**Bacteroides thetaiotaomicron BT_0765 Putative protease**

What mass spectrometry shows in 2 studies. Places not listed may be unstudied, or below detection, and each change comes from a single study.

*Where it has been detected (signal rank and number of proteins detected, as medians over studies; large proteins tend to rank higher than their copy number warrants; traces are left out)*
• cultured cells: #1400 of 2000 (1 study)

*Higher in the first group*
• whole cells of Bacteroides thetaiotaomicron VPI-5482 | rokA (glucokinase) deletion vs wild type | 2x (n=5)
• whole cells of Bacteroides thetaiotaomicron VPI-5482 | rokA deletion in ppGpp0 background vs ppGpp0 alone | 2.2x (n=6)